lectin family protein (TGGT1_258950) in Toxoplasma gondii

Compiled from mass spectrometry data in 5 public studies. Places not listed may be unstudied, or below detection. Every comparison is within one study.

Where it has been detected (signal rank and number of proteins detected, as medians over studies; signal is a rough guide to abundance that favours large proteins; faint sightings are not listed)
- tachyzoites | no. 570 of 4400 (3 studies, 450 to 610)
- cultured cells | no. 620 of 2600 (1 study)

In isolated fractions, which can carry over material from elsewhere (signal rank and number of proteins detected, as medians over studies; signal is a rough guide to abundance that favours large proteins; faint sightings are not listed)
- tachyzoites, cytoskeleton | no. 190 of 980 (1 study)